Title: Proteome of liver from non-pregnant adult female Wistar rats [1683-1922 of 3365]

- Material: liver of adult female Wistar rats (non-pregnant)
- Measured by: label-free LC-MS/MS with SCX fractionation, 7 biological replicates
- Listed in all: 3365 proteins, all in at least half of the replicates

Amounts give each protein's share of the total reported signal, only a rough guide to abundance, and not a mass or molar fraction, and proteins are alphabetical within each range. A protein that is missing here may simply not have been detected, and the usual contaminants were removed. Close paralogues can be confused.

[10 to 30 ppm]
- A0A0G2JTX9
- A0A0G2K1N9
- Acot4
- Acot8
- Adrm1
- Adssl1
- Afdn
- Agt
- Akap1
- Akr1c12
- Alg5
- Ap3d1
- Apoc1
- Arfgap3
- Arhgap1
- Arl1
- Arl3
- Arsb
- Atp6v1e1
- Azgp1
- Bckdk
- Bcs1l
- Bzw1
- C1h19orf12
- C4bpa
- C6
- Ca5a
- Cad
- Ccs
- Cd1d
- Cd2ap
- Cdo1
- Cept1
- Chd4
- Clec4f
- Cnpy3
- Col1a1
- Cops3
- Cops6
- Coq6
- Coq9
- Cox7a2l
- Cpne3
- Cpsf6
- Crkl
- Csk
- Csnk2a2
- Csnk2b
- Cul1
- Cxadr
- D2hgdh
- Dad1
- Dctn1
- Ddx19a
- Ddx21
- Ddx46
- Dnajc10
- Dpm1
- Drg1
- Dsg2
- Dynlrb1
- Ebp
- Echdc1
- Eef1e1
- Ei24
- Eif2ak2
- Eif3k
- Eif4g2
- Emc3
- Endog
- Epn1
- Eps15
- Eps15l1
- Ewsr1
- Exoc5
- F7FA68
- Fabp7
- Fam136a
- Fkbp11
- Fn3krp
- Fubp3
- Fxr1
- Fyco1
- Gak
- Galk2
- Gcc2
- Gfer
- Gmps
- Gpam
- Gps1
- Gsn
- H1-5
- Herc4
- Hint3
- Hspa13
- Hspa1b/Hspa1a
- Hspb8
- Htatip2
- Huwe1
- Ilf2
- Impa1
- Impdh2
- Ipo5
- Iscu
- Itga2b
- Itih1
- Itsn1
- Jak1
- Kif5b
- Kpna2
- Larp1
- Ldhd
- Lgals1
- Lgals2
- Lgals3
- Llgl2
- LOC100363239
- LOC297568
- Lsm2
- Lsr
- Lum
- Lypla2
- Macf1
- Magoh
- Magt1
- Man1a1
- Man2c1
- Map2k1
- Map3k2
- Mapk9
- Mat2b
- Mbnl1
- Mcu
- Memo1
- Mesd
- Mospd2
- Mpc1
- Msrb2
- Mt-nd5
- Mybbp1a
- Myh14
- Naga
- Ncald
- Ncln
- Ndufa11
- Nherf2
- Nme3
- Nmnat3
- Nop58
- Nqo2
- Nubp2
- Nudt8
- Orm1
- Oxsm
- Palmd
- Pars2
- Pcbd2
- Pex14
- Pfdn2
- Pgpep1
- Phykpl
- Pkp2
- Plin3
- Pmvk
- Pnkd
- Ppox
- Ppp1ca
- Ppp1r7
- Ppp6c
- Prelp
- Prkag1
- Prkca
- Psmb10
- Psmf1
- Psmg2
- Ptges2
- Rab21
- Raly
- Rbbp4
- Rbm14
- Rbm39
- Rer1
- Rhog
- Ruvbl2
- Sarnp
- Sbds
- Scrn3
- Scyl1
- Sdsl
- Sec23b
- Sel1l
- Serpina3n
- Serpina6
- Serpinb9
- Sf3b1
- Skic3
- Slc16a1
- Slc39a14
- Slc67a1
- Slco1a4
- Snrpc
- Sntb1
- Soat2
- Srm
- Srp9
- Srsf4
- Stam
- Stard5
- Stat2
- Stat5b/Stat5a
- Stau1
- Sts
- Stt3b
- Sugct
- Syap1
- Taok3
- Tcea1
- Tex12
- Tial1
- Tmbim6
- Tmem214
- Tmem30a
- Tmx1
- Tnks1bp1
- Tollip
- Tor1aip1
- Tpm2
- Tra2b
- Tsfm
- Uba2
- Ube2k
- Ube2v1
- Ube4a
- Ubxn4
- Ufsp2
- Vamp3
- Vkorc1l1
- Vps4b
- Washc2
- Xpo1